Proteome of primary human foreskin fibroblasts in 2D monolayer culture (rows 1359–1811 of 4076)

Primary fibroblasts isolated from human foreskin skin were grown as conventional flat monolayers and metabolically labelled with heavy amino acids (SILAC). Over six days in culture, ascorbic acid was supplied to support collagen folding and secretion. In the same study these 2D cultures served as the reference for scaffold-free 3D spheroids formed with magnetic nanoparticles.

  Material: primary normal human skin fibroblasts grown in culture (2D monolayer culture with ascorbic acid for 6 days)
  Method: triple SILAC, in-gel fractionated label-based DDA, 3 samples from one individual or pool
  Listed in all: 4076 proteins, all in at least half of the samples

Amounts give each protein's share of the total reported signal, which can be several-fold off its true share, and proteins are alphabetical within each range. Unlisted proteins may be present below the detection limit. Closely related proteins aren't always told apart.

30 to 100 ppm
  ABCB11
  ABI1
  ACAD9
  ACAP2
  ACSL1
  ADAM9
  ADGRE5
  ADPRS
  ADRM1
  AFAP1
  AFG3L2
  AGRN
  AHSA1
  AIDA
  AIMP2
  AK2
  ALDH1B1
  ALDH2
  ANLN
  ANO10
  ANP32B
  ANXA3
  AP1M1
  AP3M1
  APOL2
  AQR
  ARAP1
  ARFGAP2
  ARFIP1
  ARHGAP17
  ARHGEF28
  ARPC1A
  ATG3
  ATG7
  ATP6V1H
  BCAR1
  BCAT1
  BIRC6
  BLVRA
  BOP1
  BZW2
  CALM1
  CARM1
  CASP3
  CCDC124
  CD47
  CDC16
  CDC42BPA
  CDC42BPB
  CDH11
  CDK1
  CDK5RAP3
  CDKN2AIP
  CHMP5
  CHORDC1
  CHTOP
  CLASP1
  CLCN7
  CLPX
  COBLL1
  COL18A1
  COL3A1
  COL7A1
  COPS6
  CPD
  CPOX
  CREBBP
  CRK
  CRKL
  CRNKL1
  CRTAP
  CRYBG1
  CSK
  CSNK1A1
  CSTF3
  CTSA
  CTTNBP2NL
  CUL5
  DDRGK1
  DDX18
  DDX39A
  DDX50
  DHCR24
  DHX36
  DHX57
  DHX8
  DLG1
  DNAJB1
  DNAJB11
  DNAJC10
  DNAJC7
  DNPEP
  DOCK5
  DPP9
  DRG1
  DSTN
  EBNA1BP2
  ECHS1
  EHBP1
  EIF2AK4
  EIF4A2
  EIF4E
  ELAC2
  ELOVL1
  EML2
  EPHX1
  EPN1
  EPPK1
  ERAP1
  ERCC6L
  ERLIN1
  ESYT2
  ETFB
  EXOC3
  EXOC5
  EXOC7
  EXOC8
  EXOSC10
  FAF2
  FAH
  FAM83H
  FAM98B
  FHL3
  FKBP3
  FLOT2
  FMN2
  FSTL1
  FTH1
  FTSJ3
  FXR2
  GALK1
  GATAD2A
  GATAD2B
  GET3
  GFUS
  GIPC1
  GLB1
  GMPPA
  GMPR2
  GNA11
  GNAI3
  GNL1
  GNPDA1
  GOLGA3
  GOLIM4
  GSDMD
  GSDME
  GTF3C1
  GTPBP1
  H1-10
  H3-7
  HADH
  HAT1
  HDAC2
  HEXB
  HIBADH
  HMGB2
  HNRNPAB
  HNRNPDL
  HOMER3
  IDH3A
  IFIT5
  IGF2BP1
  IGFBP7
  IK
  ILVBL
  IQSEC1
  IRF2BP2
  ISG15
  IST1
  ITCH
  KCTD12
  KDM1A
  KIF11
  KIF23
  KIF2A
  KIF5C
  KIFBP
  KIFC1
  KLC2
  KPNA3
  KRT2
  KYAT3
  LAMP2
  LANCL1
  LANCL2
  LARP4B
  LAS1L
  LCOR
  LDLR
  LEMD2
  LGALS3BP
  LIG3
  LIMS1
  LMF2
  LOXL2
  LUM
  LXN
  MAP2K2
  MAP2K3
  MAPK14
  MAPK3
  MARK2
  MAT2B
  MCCC2
  METAP1
  MFGE8
  MICALL1
  MMP1
  MMP2
  MMP3
  MMS19
  MON2
  MOXD1
  MRE11
  MROH1
  MTOR
  MTR
  MYCBP2
  MYG1
  MYL6
  NAA25
  NAE1
  NAGA
  NAGLU
  NBAS
  NCOR1
  NCOR2
  NDRG1
  NDUFA10
  NECAP2
  NFATC4
  NFIX
  NHLRC2
  NID1
  NIT2
  NPC1
  NSDHL
  NUCKS1
  NUDCD1
  NUDT5
  NUF2
  NUFIP2
  NUP50
  NXF1
  OCIAD1
  OGA
  OSBPL3
  OSBPL8
  OTUD4
  P3H4
  PARP9
  PAWR
  PBDC1
  PCK2
  PCM1
  PCYT1A
  PCYT2
  PDAP1
  PDCD4
  PEAK1
  PEBP1
  PES1
  PGLS
  PHLDB2
  PIEZO1
  PKP3
  PLD3
  PMM2
  PMPCA
  PMPCB
  PNP
  PNPT1
  POGZ
  POLA1
  POLD1
  POLDIP3
  POLR1A
  POTEKP
  PPIA
  PPIP5K2
  PPP1R10
  PPP1R13L
  PPP4R1
  PPP6R1
  PPP6R3
  PRKACA
  PRKRA
  PRPF3
  PRPF31
  PRPF4
  PRR14L
  PRRC1
  PSIP1
  PSMA5
  PSMD8
  PSMD9
  PSME2
  PSME3
  PTGIS
  PTK2
  PTPRF
  RAB11B/RAB11A
  RAB11FIP1
  RABEP2
  RABGGTA
  RABL6
  RAD21
  RAD23A
  RAF1
  RAVER1
  RBBP7
  RBM15
  RBM17
  RBM26
  RBM27
  RBM28
  RBM39
  RBMS1
  RELCH
  RFC1
  RHOA
  RNF40
  RPAP3
  RPL10A
  RPL11
  RPL12
  RPL17
  RPL18A
  RPL23A
  RPL24
  RPL9
  RPLP2
  RPRD1B
  RPS4Y1
  RPS7
  RPS9
  RRP1
  S100A11
  SAE1
  SAMD9
  SCAMP3
  SCYL2
  SEC23B
  SEC63
  SEL1L
  SELENBP1
  SELENOO
  SEPTIN10
  SEPTIN8
  SF3B4
  SFXN1
  SGSH
  SH3BP1
  SH3GLB1
  SH3GLB2
  SH3KBP1
  SH3PXD2A
  SHROOM3
  SIPA1L1
  SLAIN2
  SLC12A2
  SLC12A4
  SLC16A1
  SLC16A2
  SLC1A5
  SLC25A11
  SLC25A12
  SLC25A24
  SLC44A2
  SLC7A5
  SLFN5
  SLIT2
  SMAD3
  SMAP
  SMARCA1
  SMC2
  SMS
  SNRPA1
  SNX5
  SORBS3
  SORD
  SPTLC1
  SRGAP2
  SRSF1
  STAT6
  STIM1
  STK10
  STK24
  STT3B
  STXBP3
  STXBP5
  SUMF2
  SYPL1
  TAF15
  TAP1
  TAPBP
  TBC1D10B
  TBC1D15
  TBC1D9B
  TBL3
  TCF25
  TGOLN2
  TIAL1
  TIMM44
  TIMP1
  TIPRL
  TM9SF2
  TMED9
  TMEM165
  TMX3
  TNPO3
  TNS2
  TNXB
  TOMM34
  TOMM40
  TRIM16
  TRIO
  TRIP10
  TSR1
  TTC1
  TUT4
  UACA
  UBA3
  UBAP2
  UBE2Z
  UBE4A
  UBLCP1
  UBQLN1
  UBQLN2
  UBR5
  UBXN1
  UBXN4
  USP24
  VCPIP1
  VPS18
  VPS26B
  WASHC4
  WASHC5
  WDHD1
  WDR11
  WDR12
  WDR33
  WDR77
  WFS1
  WNT5A
  XPO5
  XPOT
  XRN1
  ZC3H15
  ZC3H4
  ZNF638
  ZW10